== PGLS (6-phosphogluconolactonase) in Chlorocebus sabaeus ==

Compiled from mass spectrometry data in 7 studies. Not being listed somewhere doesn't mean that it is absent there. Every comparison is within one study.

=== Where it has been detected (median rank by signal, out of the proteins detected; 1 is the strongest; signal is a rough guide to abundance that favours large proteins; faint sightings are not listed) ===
• COS-7 cells  no. 810 of 7900 (1 study)
• Vero E6 cells (Chlorocebus sabaeus with Severe acute respiratory syndrome coronavirus 2)  no. 540 of 2900 (6 studies, 320 to 1800)
• Vero E6 cells  no. 1400 of 5100 (2 studies, 1300 to 1500)